== haf-2, HAlF transporter (PGP related) in Caenorhabditis elegans [O02086] ==

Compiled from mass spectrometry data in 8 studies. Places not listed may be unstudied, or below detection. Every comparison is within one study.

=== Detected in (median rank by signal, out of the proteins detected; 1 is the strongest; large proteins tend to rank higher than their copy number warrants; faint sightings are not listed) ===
* young adult: #2800 of 5200 (2 studies, 2600 to 3000)
* whole animal: #3100 of 5500 (2 studies, 2900 to 3200)

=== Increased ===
* whole L1 larvae of Caenorhabditis elegans (wild type N2); UV-B (60 mJ/cm2, 6 h) vs mock treatment: 1.9x (n=5)
* insoluble protein aggregates from Caenorhabditis elegans; day 6 vs day 0, wild type: 2.1x (n=3)
* whole adult C. elegans worms; day 15 vs day 1 of adulthood, wild type: 2.5x (n=4)

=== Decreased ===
* insoluble fraction of lysate from non-synchronized hsp-17 deletion Caenorhabditis elegans heated at 37 °C; added Sip1 vs no added chaperone: 2.6x (n=4)